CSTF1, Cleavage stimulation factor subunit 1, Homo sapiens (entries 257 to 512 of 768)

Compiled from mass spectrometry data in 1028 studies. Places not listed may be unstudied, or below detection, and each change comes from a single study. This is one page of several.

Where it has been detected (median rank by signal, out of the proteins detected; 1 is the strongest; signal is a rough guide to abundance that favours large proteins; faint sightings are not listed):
- MV4-11 cells	#2000 of 6300 (6 studies, 1700 to 2800)
- DKFZ-BT66 cells	#1900 of 5700 (1 study)
- A549-ACE2 cells	#1900 of 5700 (3 studies, 1500 to 2200)
- A549-ACE2 cells (Homo sapiens with Severe acute respiratory syndrome coronavirus 2)	#1900 of 5700 (3 studies, 1600 to 2200)
- LPS141 cells	#2100 of 6600 (1 study)
- T-REx-293 cells	#2200 of 7100 (2 studies, 1700 to 2600)
- PC-3 cells	#2100 of 6400 (9 studies, middle half 1800 to 2200)
- A549 cells	#2100 of 6500 (24 studies, middle half 1700 to 2300)
- HMC3 cells	#2300 of 8100 (2 studies, 1800 to 2800)
- melanoma	#2200 of 7300 (3 studies, 1900 to 3400)
- ERα-CALUX cells	#1800 of 4700 (1 study)
- MUTZ-3 cells	#1700 of 4200 (1 study)
- keratinocytes	#1700 of 4200 (5 studies, 1300 to 2600)
- pancreatic stellate cells	#1700 of 4200 (1 study)
- iPS cells	#1500 of 3400 (5 studies, 1100 to 1900)
- U-87 MG cells	#2300 of 7900 (2 studies, 1800 to 2800)
- LNCaP cells	#1800 of 5000 (8 studies, middle half 1500 to 2200)
- DU145 cells	#2000 of 6200 (2 studies, 1700 to 2300)
- UT-7 cells	#2000 of 5900 (1 study)
- EBC-1 cells	#2200 of 7100 (1 study)
- HUVEC-CS cells	#2000 of 5900 (1 study)
- SEM cells	#2300 of 8100 (1 study)
- HGEK-16 gingival keratinocytes	#1400 of 3100 (1 study)
- H1975 cells	#1400 of 3000 (1 study)
- colon	#1800 of 4800 (3 studies, 1300 to 3500)
- pericytes (Homo sapiens with Severe acute respiratory syndrome coronavirus 2)	#2100 of 6500 (1 study)
- Huh7 cells	#2200 of 7300 (10 studies, middle half 2000 to 2500)
- ME-1 cells	#2000 of 5800 (1 study)
- T47D cells	#1900 of 5200 (6 studies, 1300 to 3700)
- JHOC-5 cells	#2200 of 6900 (2 studies, 1800 to 2600)
- CD8+ CAR-T cells	#2100 of 6400 (1 study)
- NALM-6 cells	#2400 of 8100 (1 study)
- iPSC-derived endothelial cells	#2200 of 6700 (1 study)
- lung adenocarcinoma cells	#2200 of 7100 (2 studies, 510 to 3900)
- podocytes	#1400 of 2900 (1 study)
- pluripotent stem cell-derived neurons	#1700 of 4100 (1 study)
- T-ALL cells	#1800 of 4800 (2 studies, 1100 to 2600)
- WPMY-1 cells	#1500 of 3100 (1 study)
- breast cell lines	#1300 of 2300 (1 study)
- HCT116 cells	#2000 of 5600 (30 studies, middle half 1500 to 2200)
- BT12 cells	#1300 of 2400 (1 study)
- HEL92.1.7 cells	#2000 of 5800 (1 study)
- GSC456 glioblastoma stem cells	#2200 of 7000 (1 study)
- conventional CD4+ T cells	#1500 of 3000 (1 study)
- kidney organoids	#1700 of 3800 (2 studies, 1300 to 2000)
- C3A cells	#1600 of 3400 (1 study)
- regulatory T cells	#1500 of 3100 (1 study)
- MCF10A cells	#2100 of 6300 (7 studies, 1400 to 3800)
- CD4+CCR6+ T cells	#1900 of 5000 (1 study)
- iPSC-derived cardiomyocyte differentiation culture	#1800 of 4400 (1 study)
- MelJuSo cells	#1900 of 5000 (2 studies, 1800 to 2100)
- Kasumi-1 cells	#1800 of 4500 (3 studies, 1400 to 1900)
- HEL cells	#2000 of 5500 (1 study)
- coronary artery endothelial cells	#1900 of 4700 (3 studies, 1700 to 3100)
- SK-OV-3 cells	#1800 of 4400 (4 studies, 1600 to 2300)
- Patu-T cells	#1400 of 2800 (1 study)
- SNU-387 cells	#2100 of 6300 (2 studies, 1900 to 2400)
- Ewing sarcoma cells	#2300 of 7300 (1 study)
- 22Rv1 cells	#1900 of 5100 (6 studies, 750 to 2400)
- SNU-C5 cells (Homo sapiens with Escherichia coli)	#2600 of 9100 (1 study)
- NB4 cells	#1900 of 4900 (2 studies, 1700 to 2100)
- astrocytes (Homo sapiens with Human immunodeficiency virus 1 with Severe acute respiratory syndrome coronavirus 2)	#2000 of 5600 (1 study)
- SaOS-2 cells	#2000 of 5400 (2 studies, 1600 to 2400)
- LNCaP-abl cells	#1200 of 1900 (1 study)
- HaCaT cells	#1500 of 3200 (8 studies, middle half 1200 to 1700)
- placenta barrier model	#2300 of 7000 (1 study)
- RC-K8 cells	#2400 of 7800 (1 study)
- KG-1 cells	#2100 of 6000 (1 study)
- CD34+ bone marrow cells	#1800 of 4100 (1 study)
- SCC-25 cells	#1600 of 3300 (1 study)
- hippocampus	#1900 of 5000 (2 studies, 580 to 3300)
- A549 cells (Homo sapiens with Influenza B virus)	#2000 of 5300 (1 study)
- double-positive cells	#2100 of 5800 (1 study)
- Capan-2 cells	#1700 of 3700 (2 studies, 1500 to 1800)
- A2780 cells	#2200 of 6100 (4 studies, 1400 to 2700)
- Ramos cells	#2100 of 5500 (4 studies, 1600 to 3000)
- iPSC-derived neural cells	#2500 of 8300 (1 study)
- SK-HEP-1 cells	#1700 of 3600 (1 study)
- OCI cells	#1500 of 2900 (1 study)
- A549 cells (Homo sapiens with Severe acute respiratory syndrome coronavirus 2)	#1900 of 4500 (3 studies, 1600 to 2000)
- neurons	#2100 of 5800 (1 study)
- cerebral organoids	#2200 of 6100 (7 studies, 1600 to 4000)
- SIG-M5 cells	#2100 of 5800 (1 study)
- neuroblastoma cells	#1700 of 3800 (1 study)
- CD3+ T cells	#1600 of 3100 (1 study)
- bronchoalveolar lavage fluid	#1900 of 4600 (1 study)
- QH cells	#1700 of 3500 (1 study)
- bronchial epithelial cells	#2100 of 5500 (1 study)
- SET-2 cells	#2200 of 5900 (1 study)
- Ishikawa cells	#2100 of 5400 (2 studies, 2000 to 2100)
- PNT1A cells	#2100 of 5300 (1 study)
- SK-N-SH cells (Homo sapiens with Severe acute respiratory syndrome coronavirus 2)	#1900 of 4600 (1 study)
- Huh7 xenograft tumor (Homo sapiens with Mus musculus)	#1900 of 4400 (1 study)
- trophoblast stem cells	#2000 of 5200 (2 studies, 1400 to 2700)
- U937 cells	#2200 of 5800 (5 studies, 1600 to 2800)
- HGEK-16 gingival keratinocytes (Homo sapiens with Aggregatibacter aphrophilus with Aggregatibacter actinomycetemcomitans)	#1600 of 3300 (1 study)
- Hs 766T cells	#1500 of 2700 (1 study)
- BT-20 cells	#2200 of 6000 (2 studies, 1800 to 2600)
- A375R cells	#2100 of 5600 (1 study)
- A549 cells (Homo sapiens with Human adenovirus C serotype 5)	#2100 of 5600 (1 study)
- osteoblasts	#2400 of 7100 (1 study)
- granulosa cells	#1900 of 4600 (1 study)
- ACH-3P cells	#1500 of 2600 (1 study)
- UM-UC-3 cells	#1800 of 4100 (2 studies, 1500 to 2200)
- RD cells (Homo sapiens with Enterovirus A71)	#1500 of 2600 (1 study)
- RS4;11 cells	#2200 of 5800 (1 study)
- SCC13 cells	#1900 of 4400 (1 study)
- ovarian clear cell carcinoma cells	#2200 of 6100 (1 study)
- induced neurons	#2400 of 6700 (4 studies, 1900 to 2500)
- fibroblasts	#2400 of 6800 (5 studies, 1600 to 3200)
- AML cells	#2200 of 5800 (4 studies, 1600 to 3600)
- pancreatic neuroendocrine neoplasm	#2400 of 7000 (1 study)
- articular chondrocytes	#2500 of 7200 (1 study)
- K029A cells	#2400 of 6600 (1 study)
- vertebra bone marrow	#2100 of 5400 (1 study)
- SKOV3-IP1 cells	#2300 of 6300 (1 study)
- patient-derived tumoroids	#2400 of 6600 (1 study)
- bronchial epithelial cells (Homo sapiens with Severe acute respiratory syndrome coronavirus 2)	#2100 of 5400 (1 study)
- A549-ACE2 cells (Homo sapiens with Severe acute respiratory syndrome-related coronavirus)	#2200 of 5700 (1 study)
- SNU-C5 cells	#2600 of 8000 (1 study)
- bone marrow mesenchymal stem cells	#2200 of 5500 (2 studies, 1700 to 2700)
- AGS cells	#2100 of 5300 (3 studies, 2000 to 2300)
- MM6 cells	#2300 of 5900 (1 study)
- 786-O cells	#1400 of 2200 (1 study)
- VM-Cub-1 cells	#1400 of 2400 (1 study)
- bronchial epithelial cells (Homo sapiens with Severe acute respiratory syndrome-related coronavirus)	#2200 of 5400 (1 study)
- MDA-MB-468 cells	#2200 of 5400 (4 studies, 1700 to 2500)
- Burkitt lymphoma tumor	#2000 of 4900 (1 study)
- astrocytes	#2000 of 4800 (2 studies, 1900 to 2100)
- RPE1 cells	#1800 of 3800 (4 studies, 1200 to 2800)
- glioma stem cells	#2500 of 7000 (3 studies, 1800 to 2500)
- urothelial tumor cells	#1800 of 3700 (1 study)
- SK-MEL-239 cells	#2000 of 4700 (1 study)
- hTERT RPE-1 cells	#2600 of 7800 (2 studies, 2100 to 3200)
- AC16 cells (Homo sapiens with Severe acute respiratory syndrome coronavirus 2)	#2000 of 4400 (1 study)
- choroid plexus organoids	#2400 of 6300 (1 study)
- 143B cells	#2000 of 4500 (1 study)
- H1944 cells	#1500 of 2700 (1 study)
- NCH82 cells	#1500 of 2600 (1 study)
- LNCaP AI cells	#2400 of 6700 (1 study)
- mammary epithelial and breast cancer cell lines	#2000 of 4300 (1 study)
- KURAMOCHI cells	#2100 of 5100 (1 study)
- CHP-212 cells	#1300 of 1900 (1 study)
- iPSC-derived neurons	#2500 of 6800 (6 studies, 1000 to 3100)
- RPMI-8226 cells	#2400 of 6200 (2 studies, 2300 to 2400)
- 293T cells (Homo sapiens with Severe acute respiratory syndrome coronavirus 2)	#2600 of 7600 (1 study)
- HGEK-16 gingival keratinocytes (Homo sapiens with Aggregatibacter aphrophilus)	#1700 of 3300 (1 study)
- NCI-H292 cells	#1400 of 2000 (1 study)
- Huh7 cells (Homo sapiens with MERS coronavirus)	#2500 of 6900 (1 study)
- glioblastoma stem cells	#1600 of 2900 (2 studies, 1600 to 1700)
- HLE-B3 cells	#2100 of 4600 (1 study)
- hCMEC/D3 cells	#2200 of 5500 (2 studies, 1700 to 2800)
- UPMM3 cells	#1700 of 3200 (1 study)
- thyroid gland	#2000 of 4100 (2 studies, 1400 to 2500)
- ovarian tumor	#2600 of 7300 (3 studies, 2500 to 3400)
- Mono-Mac-6 cells	#2400 of 6000 (1 study)
- CD8+ T cells	#1600 of 2800 (2 studies)
- iPSC-derived retinal pigment epithelium	#2700 of 7600 (1 study)
- astrocytes (Homo sapiens with Severe acute respiratory syndrome coronavirus 2)	#2300 of 5600 (1 study)
- NB1 cells	#2800 of 8300 (2 studies, 2500 to 3100)
- HUVEC	#2500 of 6500 (5 studies, 2100 to 3500)
- HGEK-16 gingival keratinocytes (Homo sapiens with Aggregatibacter actinomycetemcomitans)	#1800 of 3300 (1 study)
- neural stem cell spheroids	#1600 of 2600 (1 study)
- NCI-H660 cells	#3000 of 9500 (1 study)
- cancer-associated fibroblasts	#2500 of 6700 (2 studies, 1700 to 3300)
- exocrine pancreas	#2400 of 5800 (2 studies, 2000 to 2700)
- bone marrow leukemic blasts	#1400 of 2200 (1 study)
- microglia	#2600 of 7200 (1 study)
- iPSC-derived astrocytes (Homo sapiens with JC polyomavirus)	#2700 of 7600 (1 study)
- breast tumor	#2100 of 4600 (5 studies, 1400 to 3500)
- HK-2 cells (Homo sapiens with Severe acute respiratory syndrome coronavirus 2)	#2000 of 4300 (1 study)
- DLD-1 cells	#2000 of 4200 (8 studies, middle half 1600 to 2500)
- MEG-01 cells	#2700 of 7300 (2 studies, 2600 to 2700)
- stem cell-derived cardiomyocyte aggregates	#2000 of 4000 (1 study)
- dermal microvascular endothelial cells	#2600 of 6700 (2 studies, 2500 to 2600)
- WM239A cells	#2700 of 7200 (1 study)
- KM12 cells	#2300 of 5500 (2 studies, 2200 to 2500)
- ARPE-19 cells	#2600 of 6600 (2 studies, 2200 to 2900)
- transplanted colon organoids	#2200 of 4700 (1 study)
- MCF7 and T47D cells	#2700 of 7400 (1 study)
- glioblastoma primary cells	#1800 of 3200 (1 study)
- SK-BR-3 cells	#2400 of 5600 (3 studies, 1400 to 3600)
- NLF cells	#1900 of 3600 (1 study)
- iPSC-derived microglia	#2600 of 6700 (2 studies, 1800 to 3400)
- HCCLM3 cells	#2400 of 5800 (1 study)
- GP2d cells	#2500 of 6200 (1 study)
- aortic smooth muscle cells	#2300 of 5300 (1 study)
- hepatic stellate cells	#2600 of 6400 (1 study)
- retinal pigment epithelium	#2700 of 7100 (1 study)
- SUIT-2 cells	#1600 of 2500 (1 study)
- iPSC-derived midbrain dopaminergic neurons	#2600 of 6800 (2 studies, 2400 to 2900)
- HFF-1 cells (Homo sapiens with Human betaherpesvirus 5)	#2300 of 5100 (1 study)
- UPMD2 cells	#1800 of 3200 (1 study)
- HFFF-TERT fibroblasts (Homo sapiens with Human betaherpesvirus 5)	#2700 of 7000 (2 studies, 2300 to 3100)
- OCI-AML2 cells	#2300 of 5200 (2 studies, 2300 to 2400)
- PLB-985 cells	#2500 of 5900 (1 study)
- BT40 cells	#2200 of 4600 (1 study)
- HBLAK cells	#1600 of 2400 (1 study)
- 451Lu cells	#2000 of 4000 (1 study)
- internal thoracic artery endothelial cells	#1800 of 3000 (1 study)
- Hs 578T cells	#2400 of 5600 (2 studies, 1800 to 3100)
- amniotic fluid cells	#1700 of 2700 (1 study)
- T cells	#2100 of 4000 (5 studies, 1500 to 2400)
- ChiPS4 cells	#2000 of 3900 (1 study)
- ML-2 cells	#2500 of 5800 (1 study)
- SeAx cells	#1900 of 3500 (1 study)
- OCI-AML3 cells	#2200 of 4300 (3 studies, 1400 to 2200)
- Panc-1 cells	#2700 of 6600 (5 studies, 1500 to 2900)
- cancer cell lines	#2700 of 6600 (1 study)
- kidney tubular epithelial cells	#3100 of 9200 (1 study)
- mature monocyte-derived dendritic cells (Homo sapiens with human herpesvirus 2)	#2000 of 3800 (1 study)
- LN-18 cells	#1600 of 2300 (1 study)
- H441 cells	#2900 of 7700 (2 studies, 2600 to 3200)
- monocyte-derived mature dendritic cells (Homo sapiens with Human alphaherpesvirus 1)	#2100 of 3900 (1 study)
- OVCAR-8 cells	#2600 of 6300 (2 studies, 2400 to 2900)
- KGN cells	#2100 of 4100 (1 study)
- TIG-3 cells	#2700 of 6700 (1 study)
- mesenchymal stem cells	#2600 of 6300 (3 studies, 2300 to 2800)
- VCaP cells	#2600 of 6300 (2 studies, 2300 to 2900)
- skin organoid epidermis	#2800 of 7100 (1 study)
- MFM223 and MDA-MB-231 cells	#2800 of 6900 (1 study)
- lung tumor	#2500 of 5700 (4 studies, 1700 to 4200)
- RCC4 cells	#2700 of 6300 (1 study)
- HepAD38 cells	#2200 of 4400 (1 study)
- AC16 cells	#2700 of 6500 (2 studies, 2500 to 2900)
- SW1990 cells	#2800 of 7000 (1 study)
- PL45 cells	#1700 of 2500 (1 study)
- A549 cells (Homo sapiens with Simian adenovirus Y25 with Severe acute respiratory syndrome coronavirus 2)	#2700 of 6400 (1 study)
- lung microvascular endothelial cells	#2300 of 4600 (1 study)
- UPMM2 cells	#1900 of 3000 (1 study)
- A-498 cells	#2500 of 5300 (2 studies, 1400 to 3500)
- tonsil	#2000 of 3600 (2 studies, 1500 to 2600)
- OCI-Ly1 cells	#3000 of 7900 (1 study)
- low-density neutrophils	#2000 of 3200 (1 study)
- skull bone marrow	#2300 of 4300 (1 study)
- kidney tubulointerstitium	#2800 of 6800 (1 study)
- PC-3 and PC-3M cells	#1800 of 2600 (1 study)
- iPSC-derived astrocytes	#2900 of 6900 (3 studies, 950 to 3600)
- alveolar type 2 epithelial cells	#1800 of 2600 (1 study)
- CHME3 cells	#2100 of 3800 (1 study)
- H1299 cells	#3000 of 7300 (3 studies, 2200 to 3200)
- neuroepithelial stem cells	#2000 of 3200 (1 study)
- monocyte-derived mature dendritic cells (Homo sapiens with Human alphaherpesvirus 2)	#2200 of 3900 (1 study)
- monocyte-derived macrophages	#2600 of 5700 (4 studies, 1700 to 3100)
- low-grade serous ovarian cancer cells	#2000 of 3400 (1 study)
- trophectoderm stem cells	#1900 of 3000 (1 study)
- endothelial cells	#2300 of 4300 (1 study)
- dentate gyrus	#2400 of 4900 (1 study)
- Expi293F cells	#2000 of 3400 (1 study)
- HPAC cells	#2300 of 4300 (2 studies, 1500 to 3100)
- head and neck squamous cell carcinoma tumor	#3400 of 9200 (1 study)
- fibroblasts (Homo sapiens with human cytomegalovirus)	#2900 of 6600 (1 study)
- epidermal keratinocytes	#2100 of 3400 (2 studies, 1800 to 2300)
- brain endothelial cells	#3300 of 8500 (1 study)
- foreskin fibroblasts	#1900 of 3000 (3 studies, 1600 to 2700)
- bone marrow plasma cells	#2500 of 4900 (2 studies, 2400 to 2600)